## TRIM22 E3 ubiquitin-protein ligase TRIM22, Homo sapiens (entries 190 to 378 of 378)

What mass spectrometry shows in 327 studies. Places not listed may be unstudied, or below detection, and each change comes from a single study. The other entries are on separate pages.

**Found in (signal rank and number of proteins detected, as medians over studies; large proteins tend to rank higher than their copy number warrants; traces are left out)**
* SK-MEL-28 cells — no. 5100 of 11000 (1 study)
* renal proximal tubular epithelial cells (Homo sapiens with BK polyomavirus) — no. 4300 of 7500 (1 study)
* foreskin fibroblasts — no. 4200 of 7200 (1 study)
* trophectoderm-like cells — no. 4600 of 8600 (1 study)
* embryoid bodies — no. 4900 of 9500 (1 study)
* vertebra — no. 3800 of 5700 (1 study)
* valve interstitial cells — no. 4400 of 7600 (1 study)
* iPSC-derived astrocytes (Homo sapiens with JC polyomavirus) — no. 4400 of 7600 (1 study)
* placenta barrier model — no. 4300 of 7000 (1 study)
* MM1 cells — no. 3900 of 5900 (1 study)
* iPSC-derived myoblasts — no. 3900 of 5700 (1 study)
* U1 cells (Homo sapiens with Human immunodeficiency virus 1) — no. 4100 of 6400 (1 study)
* lentoid bodies — no. 4800 of 8700 (1 study)
* lung tumor — no. 4200 of 6600 (3 studies, 3100 to 4700)
* esophagus — no. 4000 of 5900 (2 studies)
* BJ-5ta cells — no. 4400 of 6400 (1 study)
* kidney — no. 4400 of 6400 (1 study)
* HFFF-TERT fibroblasts (Homo sapiens with Human betaherpesvirus 5) — no. 4300 of 6200 (1 study)
* hTERT RPE-1 cells — no. 4900 of 7800 (2 studies, 4800 to 4900)
* microglia — no. 4700 of 7200 (1 study)
* iPSC-derived retinal pigment epithelium — no. 4900 of 7600 (1 study)
* retinal pigment epithelium — no. 4700 of 7100 (1 study)
* HFFF-TERT fibroblasts (Homo sapiens with human cytomegalovirus) — no. 4800 of 7300 (1 study)
* K562 cells — no. 5300 of 8100 (1 study)
* SK-MEL-147 cells — no. 5500 of 8000 (1 study)
* embryonic stem cells — no. 6200 of 9000 (1 study)
* LS180 cells — no. 7000 of 11000 (1 study)

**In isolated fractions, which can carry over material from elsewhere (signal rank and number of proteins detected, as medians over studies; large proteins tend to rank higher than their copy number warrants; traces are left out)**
* engineered vascular tissue, ECM-enriched extract (guanidine) — no. 2100 of 7800 (1 study)

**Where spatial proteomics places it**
* nucleus — U2OS cells, NCI-H1975 cells, NCI-H2009 cells
* nucleus/chromatin — U2OS cells
* chromatin — U2OS cells

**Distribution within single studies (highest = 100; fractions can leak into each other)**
* pleura cancer cell lines 100, urinary tract cancer cells 64, kidney cancer cell lines 63, upper aerodigestive tract cancer cell lines 63, down to prostate cancer cell lines 7
* HCC1187 cells 100, HCC70 cells 26, BT-549 cells 19, HCC1937 cells 17, down to SK-BR-3 cells 10
* induced pluripotent stem cells 100, foreskin fibroblasts 74, embryoid bodies 38
* induced pluripotent stem cells 100, RKO cells 8, HT-29 cells 7
* foreskin fibroblasts 100, embryonic stem cells 69, embryoid bodies 43
* SIG-M5 cells 100, SD-1 cells 79, EOL-1 cells 71, OCI-AML2 cells 65, down to NB4 cells 3
* SK-MEL-3 cells 100, RPMI-7951 cells 30, SK-MEL-1 cells 18, SH-4 cells 16, down to G-361 cells 12
* Kasumi-10 cells 100, MHH-CALL-4 cells 90, 380 cells 71, COG-LL-394h cells 65, down to A3 cells 12
* HUVEC 100, iPSC-derived endothelial cells 38, induced pluripotent stem cells 23
* U2OS cells 100, RPE1 cells 45, HEK293T cells 3, HCT116 cells 3
* LPS141 cells 100, SK-MEL-147 cells 33, A431 cells 28

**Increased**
* human 1BR3-hTERT immortalized fibroblasts; 6 Gy irradiation (48 h) vs untreated, in PBRM1 knockout cells: 1.9-fold (n=2)
* human A549 cells expressing doxycycline-induced V5-tagged proteins; IFNα (500 U/ml, 16 h) vs no IFNα, in V5-EGFP expressing cells: quantified only in EGFP IFN (n=3)
* human A549 cells; influenza A virus infection (18 h) vs mock: 3.8-fold (n=3)
* human A549 lung epithelial cells carrying an ISG15-promoter Renilla reporter (AIR cells); wild-type IFN-beta 10x vs mock: quantified only in WT IFNb 10x (n=3)
* human A549 lung epithelial cells carrying an ISG15-promoter Renilla reporter (AIR cells); IFN-beta deltaS13 1x vs mock: quantified only in dS13 IFNb 1x (n=3)
* human A549 lung epithelial cells carrying an ISG15-promoter Renilla reporter (AIR cells); IFN-beta deltaS13 10x vs mock: quantified only in dS13 IFNb 10x (n=3)
* human A549 lung epithelial cells carrying an ISG15-promoter Renilla reporter (AIR cells); IFN-beta deltaS13 vs wild-type IFN-beta, both at 1x dose: 7.9-fold (n=3)
* human stem cell-derived lung alveolar type II epithelial cells; nsp15 H235A EndoU mutant vs wild-type SARS-CoV-2 (48 h): 2.1-fold (n=3)
* human stem cell-derived lung alveolar type II epithelial cells; nsp15 H235A EndoU mutant vs wild-type SARS-CoV-2 (72 h): 1.9-fold (n=3)
* primary B cells isolated from human peripheral blood and cultured; EBV infection (2 days) vs uninfected: 1.6-fold (n=3)
* sorted CD14++CD16- classical blood monocytes of adults; ARDS vs healthy control: 2.4-fold (n=4)
* purified blood neutrophil granulocytes from humans; chronic granulomatous disease vs healthy: 4.8-fold (n=5)
* cultured human brain endothelial cells; interferon gamma vs untreated: 1.7-fold (n=3)
* human Caco-2 cells; TNFa-mix vs untreated: quantified only in TNFa-mix (n=6)
* human Calu-3 lung adenocarcinoma cells; ancestral SARS-CoV-2 (3 days) vs UV-inactivated ancestral virus: 4.3-fold (n=3)
* human Calu-3 lung adenocarcinoma cells; ancestral SARS-CoV-2 (3 days) vs not infected: 5-fold (n=3)
* human Calu-3 lung adenocarcinoma cells; alpha variant SARS-CoV-2 (3 days) vs not infected: 5-fold (n=3)
* human Calu-3 lung adenocarcinoma cells; ancestral SARS-CoV-2 (7 days) vs UV-inactivated ancestral virus: 2.7-fold (n=3); this study has 2 more such comparisons
* primary human CD4 T cells; 100 U interferon-beta vs vehicle at time point 7: 2.1-fold (n=4)
* primary human CD4 T cells; 1000 U interferon-beta vs vehicle at time point 7: 2.3-fold (n=4)
* colorectal cancer patient-derived organoid cells expanded in culture; interferon gamma (600 ng/ml, 48 h) vs DMSO vehicle control: 8.5-fold (n=3)
* microdissected parenchymal regions of pancreas from pancreatic ductal adenocarcinoma patients; neoplastic parenchyma vs histologically healthy acinar parenchyma: 2.5-fold (n=9)
* human fibroblast cells; Sendai virus (8 h) vs uninfected: 1.7-fold (n=2)
* human gingival fibroblasts cultured in vitro; HSV-1 infection 36 h vs 0 h: 1.5-fold (n=3)
* human gingival fibroblasts cultured in vitro; HSV-1 infection 72 h vs 0 h: 1.5-fold (n=3)
* human GSC456 glioblastoma stem cells; YRDC knockdown vs control knockdown, both in high threonine medium: 3.3-fold (n=4)
* human HaCaT keratinocyte cell pellets; IL-1β vs vehicle control: 2.9-fold (n=5)
* human HAP1 cells; USP18 knockout vs wild type, both treated with IFN: 1.9-fold (n=3)
* human HAP1 cells; IFNα2a vs untreated, in USP18 knockout: 4.9-fold (n=3)
* human HAP1 wild-type cells; IFNγ vs untreated: 1.7-fold (n=3)
* human HFF-1 foreskin fibroblasts; HCMV infection (48 h) vs mock, in wild-type cells: 2.2-fold (n=4)
* human HT-1080 fibrosarcoma cells; miR-940 overexpression vs control pre-miR transfection: 1.6-fold (n=4)
* cultured human umbilical vein endothelial cells; interferon gamma vs untreated: 1.6-fold (n=3)
* NP-40-insoluble fraction of human IMR90 lung fibroblasts; replicative senescent vs proliferative: 1.9-fold (n=4)
* NP-40-insoluble fraction of human IMR90 lung fibroblasts; replicative senescent vs proliferative, both ATP-supplemented: 1.9-fold (n=4)
* NP-40-soluble fraction of human IMR90 lung fibroblasts; replicative senescent vs proliferative: 1.7-fold (n=4)
* total lysate of human IMR90 lung fibroblasts; replicative senescent vs proliferative: 1.7-fold (n=4)
* proliferative early-passage human IMR90 lung fibroblasts; Inflachromene (5 days) vs untreated: 1.7-fold (n=3)
* proliferative early-passage human IMR90 lung fibroblasts; serum starvation (0.01% FBS, 1 day) vs complete medium: 1.6-fold (n=3)
* human IMR90 lung fibroblasts; replicative senescent vs proliferative cells: 2.2-fold (n=4)
* human IMR90 lung fibroblasts; replicative senescence vs proliferative cells: 2-fold (n=4)
* human IMR90 lung fibroblasts; replicative senescence vs proliferative: 2-fold (n=4)
* human IMR90 lung fibroblasts; replicative senescence vs proliferative, both treated with 8 uM Bortezomib for 4 h: 2-fold (n=4)
* H9 human embryonic stem cells differentiating into induced neurons by NGN2 induction; day 1 vs day 0 of neuronal differentiation: 1.6-fold (n=2)
* laser-microdissected inner epidermis (excluding stratum corneum) of human skin biopsies; lesional vs non-lesional skin of psoriasis patients: 1.9-fold (n=8)
* laser-microdissected inner epidermis (excluding stratum corneum) of human skin biopsies; lesional psoriasis skin vs healthy control skin: 2.4-fold (n=8)
* human induced pluripotent stem cells differentiated into keratinocytes in culture; passage 0 vs day 17 of differentiation: 2.3-fold (n=5)
* human jejunal enteroids derived from adult stem cells; apical-out suspension culture vs Matrigel culture, both in differentiation medium for 6 days: 2-fold (n=4)
* human JMSU1 bladder cancer cells; erdafitinib-resistant vs parental: quantified only in resistant (n=3)
* Mel-167 circulating melanoma tumor cell line with doxycycline-inducible CTTN shRNA; doxycycline-induced CTTN knockdown vs uninduced: 6.2-fold (n=3)
* human melanoma cells (total cell lysate); cytokine treatment vs untreated: 13-fold (n=3)
* human MOLM-14 acute myeloid leukemia cells; 100 nM crenolanib vs DMSO control: 1.4-fold (n=3)
* human MOLM-14 acute myeloid leukemia cells; crenolanib plus HPI-1 combination vs DMSO control: 1.4-fold (n=3)
* CD14+ monocytes purified from human peripheral blood and cultured 4 h in RPMI with 5% FCS; LPS (100 ng/ml, 4 h) vs unstimulated: quantified only in TRAPS LPS (n=5)
* in vitro polarized macrophages derived from blood monocytes of healthy donors; M1 polarization (LPS + IFN-gamma) vs M2 polarization (IL-4 + IL-13): 2.4-fold (n=3)
* human MP41 uveal melanoma cells expressing Cas9 with a doxycycline-inducible CDS2 sgRNA; doxycycline-induced CDS2 knockout vs DMSO vehicle: 1.3-fold (n=3)
* primary human nasal epithelial cells differentiated at air-liquid interface; SARS-CoV-2 infection (72 h) vs mock infection: 1.4-fold (n=6)
* human NCI-H1944 lung adenocarcinoma cells; IFN-γ (24 h) vs no IFN-γ, both with negative control siRNA: 2.8-fold (n=3)
* human NCI-H1944 lung adenocarcinoma cells; IFN-γ (48 h) vs no IFN-γ, both with negative control siRNA: 2.8-fold (n=3)
* human NCI-H1944 lung adenocarcinoma cells; IFN-γ (24 h) vs no IFN-γ, both with PTP4A1 siRNA: 3.3-fold (n=3)
* human NCI-H1944 lung adenocarcinoma cells; IFN-γ (48 h) vs no IFN-γ, both with PTP4A1 siRNA: 3.2-fold (n=3)
* human OCI-AML3 acute myeloid leukemia cells with doxycycline-induced sgRNA expression; ALAS1 sgRNA vs scrambled sgRNA, 6 days after doxycycline: 1.5-fold (n=4)
* human ReNcell neural stem cells differentiated into neurons; day 18 vs day 0 of neuronal induction, 3D culture: 1.4-fold (n=2)
* human RPE1 cells arrested in G1 with palbociclib; palbociclib 6 days vs 2 days: 1.6-fold (n=3)
* human RPE1 cells arrested in G1 with palbociclib; palbociclib alone (enlarged) vs palbociclib plus Torin1 for 6 days: 1.4-fold (n=3)
* human RPE1 cells arrested in G1 with palbociclib; enlarged cells vs contact-inhibited cells, both in palbociclib for 6 days: 1.4-fold (n=3)
* human SH-SY5Y neuroblastoma cells; differentiation for 10 days vs undifferentiated, wild type: 1.6-fold (n=3)
* full-thickness skin biopsies from leg wounds of healthy older adults; 7 days after wounding vs 1 day after wounding: 1.7-fold (n=14)
* in vitro stimulated primary human T cells; chronic vs acute stimulation at day 6: 1.9-fold (n=3)
* human THP-1 cells; Semliki Forest virus infection vs mock: quantified only in SFV infected (n=4)
* human THP-1 monocytic cells; interferon alpha (10 ng/mL, 16 h) vs untreated: 4.2-fold (n=3)
* human THP-1 monocytic cells; 40 nM bis-HTE-dd-cGAMP for 18 h vs untreated: 6.1-fold (n=4)
* PMA-differentiated human THP-1 macrophages; heat-inactivated MVA (12 h) vs mock-infected (12 h): 12-fold (n=2)
* PMA-differentiated human THP-1 macrophages; M1-like polarization (IFN-gamma + LPS) vs M0 macrophages: quantified only in M1 (n=3)
* human U1 promonocytic cells latently infected with HIV-1; DON vs untreated: 1.4-fold (n=3)
* human U1 promonocytic cells latently infected with HIV-1; DON plus prostratin vs untreated: 1.4-fold (n=3)
* human U251 glioblastoma cells under continuous temozolomide treatment; temozolomide for 13 days vs untreated: 1.7-fold (n=5)
* human U2OS osteosarcoma cells; Nutlin-3a (24 h) vs DMSO, in parental cells: 2.8-fold (n=10)
* human U2OS osteosarcoma cells; Nutlin-3a (24 h) vs DMSO, in RFX7 knock-out cells: 1.6-fold (n=10)
* chromatin fraction of human U2OS ARH3 knockout cells; olaparib vs DMSO, both ARH3 knockout with 90 min H2O2: 2-fold (n=4)

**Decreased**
* human 22Rv1 prostate cancer cells vs human RWPE-1 benign prostate epithelial cells; 22Rv1 prostate cancer cells vs benign RWPE-1 cells, both in MEM: quantified only in RWPE-1 MEM (n=3)
* primary chronic lymphocytic leukemia B cells from peripheral blood of patients, cultured ex vivo; 24 h after BCR stimulation vs before stimulation: 1.7-fold (n=6)
* primary chronic lymphocytic leukemia B cells from peripheral blood of patients, cultured ex vivo; 48 h after BCR stimulation vs before stimulation: 2.3-fold (n=6)
* primary chronic lymphocytic leukemia B cells from peripheral blood of patients, cultured ex vivo; 96 h after BCR stimulation vs before stimulation: 4.3-fold (n=6)
* 10-week cortical organoids differentiated from human induced pluripotent stem cells vs human induced pluripotent stem cells (UCLiOO017-A-1 line); cortical organoids (IDMA medium) vs undifferentiated iPSCs: quantified only in iPSC (n=3)
* embryoid bodies differentiated from human hi12 iPSCs vs human hi12 induced pluripotent stem cells; embryoid bodies vs iPSCs: 2.6-fold (n=3)
* embryoid bodies differentiated from human H9 embryonic stem cells vs human H9 embryonic stem cells; embryoid body differentiation vs undifferentiated stem cells: 1.4-fold (n=3)
* embryoid bodies differentiated from human HS980 embryonic stem cells vs human HS980 embryonic stem cells; embryoid body differentiation vs undifferentiated stem cells: 1.6-fold (n=3)
* laser-microdissected epithelial cells from human fallopian tube lesions and high-grade serous carcinoma; STIL vs FOXJ1-negative epithelium: 2.1-fold (n=8)
* laser-microdissected epithelial cells from human fallopian tube lesions and high-grade serous carcinoma; p53 signature vs FOXJ1-negative epithelium: 2-fold (n=5)
* laser-microdissected epithelial cells from human fallopian tube lesions and high-grade serous carcinoma; invasive carcinoma vs FOXJ1-negative epithelium: 2-fold (n=6)
* patient-derived GNS166 glioma stem cells; 5 µM DDI199 (48 h) vs untreated: 4.2-fold (n=3)
* patient-derived GNS166 glioma stem cells cultured as adherent neural stem cell cultures; 5 µM FRB44 vs untreated: 2.9-fold (n=4)
* patient-derived GNS166 glioma stem cells cultured as adherent neural stem cell cultures; 5 µM FRB56 vs untreated: 3.2-fold (n=4)
* human HFFF-TERT fibroblasts; vaccinia virus 4 h vs 18 h mock: 1.4-fold (n=3)
* proliferative early-passage human IMR90 lung fibroblasts; DMAG-17 (3 days) vs untreated: 2.8-fold (n=3)
* induced hepatocytes differentiated from human iPSCs in culture vs human induced pluripotent stem cells; induced hepatocytes vs iPSCs, both control: 2.6-fold (n=5)
* H9 human embryonic stem cells differentiating into induced neurons by NGN2 induction; day 2 vs day 0 of neuronal differentiation: 1.6-fold (n=2)
* H9 human embryonic stem cells differentiating into induced neurons by NGN2 induction; day 4 vs day 0 of neuronal differentiation: 2.7-fold (n=2)
* H9 human embryonic stem cells differentiating into induced neurons by NGN2 induction; day 6 vs day 0 of neuronal differentiation: 7.1-fold (n=2)
* H9 human embryonic stem cells differentiating into induced neurons by NGN2 induction; day 8 vs day 0 of neuronal differentiation: 9.4-fold (n=2); this study has 2 more such comparisons
* human iPSC-derived cells carrying doxycycline-inducible NGN2, cultured feeder-free; day 7 of neuronal induction vs undifferentiated iPSCs: quantified only in iPSC (n=3)
* human iPSC-derived cells carrying doxycycline-inducible NGN2, cultured feeder-free; day 14 of neuronal induction vs undifferentiated iPSCs: quantified only in iPSC (n=3)
* human induced pluripotent stem cells 201B7 vs human dermal fibroblasts HDF1388 in culture; iPSC 201B7 vs parental dermal fibroblasts: 4.1-fold (n=3)
* human NGN3-inducible iPSC-derived neurons (NGN3m line) differentiated in culture; day 5 vs day 3 of doxycycline-induced NGN3 differentiation: quantified only in Day 3 (n=3)
* human Ff-I01 iPSCs differentiated into hepatocyte-like cells in 2D culture; day 4 of differentiation vs day 0 iPSCs: 24-fold (n=2)
* human Ff-I01 iPSCs differentiated into hepatocyte-like cells in 2D culture; day 7 of differentiation vs day 0 iPSCs: 37-fold (n=3)
* human Ff-I01 iPSCs differentiated into hepatocyte-like cells in 2D culture; day 9 of differentiation vs day 0 iPSCs: 44-fold (n=3)
* human Ff-I01 iPSCs differentiated into hepatocyte-like cells in 2D culture; day 11 of differentiation vs day 0 iPSCs: 60-fold (n=3); this study has 3 more such comparisons
* human JeKo-1 mantle cell lymphoma cells with CRISPR activation; RNF19B activation vs non-targeting control: 1.7-fold (n=3)
* human LNCaP prostate cancer cells vs human RWPE-1 benign prostate epithelial cells; LNCaP prostate cancer cells vs benign RWPE-1 cells, both in MEM: quantified only in RWPE-1 MEM (n=3)
* laser-microdissected cells from FFPE lymph node tissue of a patient with composite lymphoma; classical Hodgkin lymphoma cells vs germinal centre B cells: 2.4-fold (n=4, technical repeats)
* FACS-sorted green-labelled human M1B26 cells (transformed MCF10A derivative) vs FACS-sorted red-labelled human MCF10A breast epithelial cells; transformed M1B26 cells vs MCF10A cells: 1.5-fold (n=5)
* cytosolic fraction of human MB135 myoblasts with inducible PABPN1 Ala16; doxycycline-induced expanded PABPN1 (Ala16) vs vehicle: 2.8-fold (n=3)
* human PC-3 prostate cancer cells; long-term zinc treatment vs untreated: 3.6-fold (n=3)
* human PC3 prostate cancer cells vs human RWPE-1 benign prostate epithelial cells; PC3 prostate cancer cells vs benign RWPE-1 cells, both in MEM: 2.1-fold (n=3)
* primary human hepatocytes in culture; diclofenac (6 h) vs untreated: 2.1-fold (n=3)
* human ReNcell neural stem cells differentiated into neurons; day 3 vs day 0 of neuronal induction, 2D culture: 1.3-fold (n=2)
* human RWPE-1 benign prostate epithelial cells; KSFM vs MEM culture medium in RWPE-1 cells: 1.8-fold (n=3)
* in vitro differentiated human SGBS adipocytes; rosiglitazone vs DMSO (4 days): 1.6-fold (n=4)
* in vitro differentiated human SGBS adipocytes; 10 µM TBBPS vs DMSO (4 days): 2.7-fold (n=4)
* in vitro differentiated human SGBS adipocytes; 10 µM TCBPS vs DMSO (4 days): 2-fold (n=4)
* in vitro differentiated human SGBS adipocytes; rosiglitazone vs DMSO (8 days): 1.8-fold (n=3); this study has 2 more such comparisons
* PMA-differentiated human THP-1 macrophages; fucoidan (50 µg/ml) vs no fucoidan, both M1-like polarized: 1.8-fold (n=3)
* chromatin fraction of human U2OS cells; H2O2 (60 min) vs untreated: 1.5-fold (n=4)
* human UM-Chor1 chordoma cells expressing Cas9; TBXT-inhibiting DARPin D4 vs control DARPin E3_5, both with non-targeting sgRNA: 3-fold (n=3)
* human UM-Chor1 chordoma cells expressing Cas9; TBXT-inhibiting DARPin D4 vs control DARPin E3_5, both with IGFBP3 knockout: 2.3-fold (n=3)

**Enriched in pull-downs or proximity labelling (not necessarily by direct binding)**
* anti-HA pull-downs from formaldehyde-crosslinked human HAP1 cells; SRBD1-HA pull-down vs parental cells without HA tag: 2.5-fold (n=4)
* streptavidin pull-downs from human U2OS cell lines stably expressing TurboID constructs; TurboID-PML wild type vs TurboID alone, both with arsenic trioxide: 3.3-fold (n=3)
* anti-GFP nanobody pull-downs from nuclear extracts of human U2OS cells; YFP-PML pull-down vs wild-type control pull-down, both untreated: 6.7-fold (n=4)
* anti-GFP nanobody pull-downs from nuclear extracts of human U2OS cells; YFP-PML pull-down vs wild-type control pull-down, both treated with 1 uM arsenic for 2 h: 8-fold (n=4)
* anti-GFP pull-downs from human U2OS cells; GFP-VPS4a pull-down vs GFP control pull-down: quantified only in VPS4a bait (n=3)

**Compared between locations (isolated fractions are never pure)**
* Homo sapiens; foreskin fibroblasts vs HS980 embryonic stem cells: 1.4-fold higher (n=3)
* Homo sapiens; immortalized HCMEC/D3 cells vs primary HBMVEC: 3.3-fold lower (n=3)
* Homo sapiens; HT-29 cells vs iPSCs: 12-fold lower (n=3)
* Homo sapiens; HUVECs vs iPSCs: 3.7-fold higher (n=3)
* Homo sapiens; hiPS cells vs HEK293 cells, both carrying inducible KRAB-dCas9: 33-fold higher (n=3)
* Homo sapiens; RKO cells vs iPSCs: 12-fold lower (n=3)
* Homo sapiens; skull vs pelvis: 1.8-fold higher (n=15)

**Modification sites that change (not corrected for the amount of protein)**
* K102 acetylation (Q8IYM9): human HAP1 cells; HDAC3 knockout with catalytically inactive HDAC3 vs wild type: 2.5-fold lower (n=3)
* K138 ubiquitylation (GlyGly on lysine) (Q8IYM9): left atrial appendage tissue of patients undergoing cardiac valve surgery; atrial fibrillation vs sinus rhythm: 2.4-fold lower (n=3)
* K143 acetylation (Q8IYM9): human HAP1 cells; HDAC3 knockout with catalytically inactive HDAC3 vs wild type: 2.1-fold lower (n=3)
* S87 phosphorylation (Q8IYM9): human retinal pigment epithelial cells; okadaic acid vs untreated: 1.4-fold lower (n=3)
* S87 phosphorylation (Q8IYM9): human RPE1 epithelial cells; DYRK1B-SFB overexpression (doxycycline, 36 h) vs DYRK1B control line: 1.6-fold lower (n=2)
* S87 phosphorylation (Q8IYM9): human RPE-1 retinal pigment epithelial cells; DYRK1A(WT)-SFB overexpression vs parental: 1.3-fold lower (n=4)
* S87 phosphorylation (Q8IYM9): human pluripotent stem cells differentiating into cerebral organoids; 4 days vs 0 min of differentiation: 2.7-fold lower (n=4)
* S87 phosphorylation (Q8IYM9): human pluripotent stem cells differentiating into cerebral organoids; 8 days vs 0 min of differentiation: 3.8-fold lower (n=4)